Rattus norvegicus Slc7a6os Probable RNA polymerase II nuclear localization protein SLC7A6OS [G3V8N8]

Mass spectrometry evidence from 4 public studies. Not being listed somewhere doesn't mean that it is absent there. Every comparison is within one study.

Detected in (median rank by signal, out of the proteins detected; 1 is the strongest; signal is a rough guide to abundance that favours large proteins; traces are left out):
• PC12 cells: rank 1900 of 3900 (1 study)
• heart primordium: rank 3000 of 7200 (1 study)
• primitive heart tube: rank 3800 of 7100 (1 study)
• INS-1E cells: rank 5900 of 10000 (1 study)

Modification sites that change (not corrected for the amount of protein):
• S155 phosphorylation (G3V8N8): differentiated rat L6 myotubes | DNP vs untreated | 2.4× higher (n=4)
• S164 phosphorylation (G3V8N8): differentiated rat L6 myotubes | DNP vs untreated | 2.4× higher (n=4)
• S304 phosphorylation (G3V8N8): differentiated rat L6 myotubes | DNP vs untreated | 3× higher (n=4)
• S304 phosphorylation (G3V8N8): differentiated rat L6 myotubes | aripiprazole vs untreated | 4.2× higher (n=4)
• S304 phosphorylation (G3V8N8): differentiated rat L6 myotubes | hyperosmotic stress vs untreated | 2.3× higher (n=3)